**Crtac1 (Cartilage acidic protein 1) in Mus musculus**

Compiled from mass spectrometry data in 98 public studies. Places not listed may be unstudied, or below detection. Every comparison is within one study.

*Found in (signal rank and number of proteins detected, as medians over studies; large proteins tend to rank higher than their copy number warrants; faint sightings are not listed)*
cerebrospinal fluid [#190 of 900 (8 studies, middle half 170 to 220)]
blood myeloid cells [#1100 of 6000 (1 study)]
primary neurons [#2700 of 9200 (1 study)]
olfactory bulb [#2100 of 5200 (2 studies, 1900 to 2200)]
spinal cord [#2200 of 5300 (2 studies, 1800 to 2500)]
cerebral cortex [#2400 of 6600 (9 studies, middle half 2300 to 2900)]
hippocampal neurons [#2600 of 7300 (2 studies, 2100 to 3100)]
hippocampus [#2200 of 5100 (26 studies, middle half 1700 to 2400)]
dentate gyrus [#2000 of 3800 (2 studies, 1200 to 2800)]
hypothalamus [#2800 of 6700 (4 studies, 2300 to 3600)]
thalamus [#3300 of 8800 (1 study)]
cortical cultures (Mus musculus with Human alphaherpesvirus 1) [#2400 of 4100 (1 study)]
prefrontal cortex [#2900 of 5600 (4 studies, 2600 to 4100)]
cortical neurons [#3200 of 6900 (3 studies, 2100 to 3900)]
frontal cortex [#2900 of 5400 (2 studies, 2700 to 3000)]
mixed forebrain culture [#2300 of 3300 (1 study)]
brain [#3100 of 6000 (23 studies, middle half 2500 to 3400)]
striatum [#3800 of 7800 (3 studies, 3000 to 4500)]
cortex [#3500 of 6700 (1 study)]
brainstem [#3200 of 5000 (2 studies, 2300 to 4100)]
nucleus accumbens [#3400 of 5400 (1 study)]
cerebellum [#4000 of 6600 (5 studies, 3200 to 4600)]
cultured microglia [#4300 of 7000 (1 study)]
retina [#5000 of 7700 (1 study)]
liver [#6600 of 11000 (1 study)]
kidney [#6800 of 11000 (1 study)]

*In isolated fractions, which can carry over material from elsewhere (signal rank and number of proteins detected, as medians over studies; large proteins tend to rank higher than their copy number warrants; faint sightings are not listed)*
cerebral cortex, synaptoneurosomes [#1700 of 8600 (1 study)]
cerebral cortex, synaptosomes [#1300 of 4800 (1 study)]
hippocampus, synaptosomes [#1800 of 6400 (2 studies, 1300 to 2400)]

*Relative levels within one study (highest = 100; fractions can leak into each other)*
hippocampus 100, cerebral cortex 86, cerebellum 36
brain 100, liver 38, kidney 35
dorsal spinal cord 100, dorsal root ganglion 84, sciatic nerve 36
olfactory bulb 100, hippocampus 97, septum 81, striatum 56, down to cerebellum 33

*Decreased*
18 months vs 3 months of age, A30P transgenic, in cerebrospinal fluid of mice: 1.6x (n=6)
DSS colitis day 80 vs healthy, in decellularized extracellular matrix of colon from mice: 2.9x (n=5)
oxaliplatin (50 uM, 48 h) vs vehicle, in cultured dorsal root ganglion explants of adult wild-type mice: quantified only in Vehicle (n=4)
cyclopiazonic acid (36 h) vs untreated, in cranial motor neurons induced from mouse embryonic stem cells: 1.7x (n=2)

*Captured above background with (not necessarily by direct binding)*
anti-IgLON5 antibody-induced IgLON5 cluster proximity labeling vs control IgG labeling, in primary hippocampal neurons from wild-type neonatal mice cultured to DIV12, biotinylated by antibody-guided proximity labeling: 14x (n=4)

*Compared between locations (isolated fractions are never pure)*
cerebellum vs frontal cortex, in Mus musculus: 1.6x lower (n=8)
cranial vs spinal motor neurons, both untreated at 0 h, in Mus musculus: 1.9x higher (n=2)
kidney vs brain, in Mus musculus: 2.9x lower (n=2)
liver vs brain, in Mus musculus: 2.6x lower (n=2)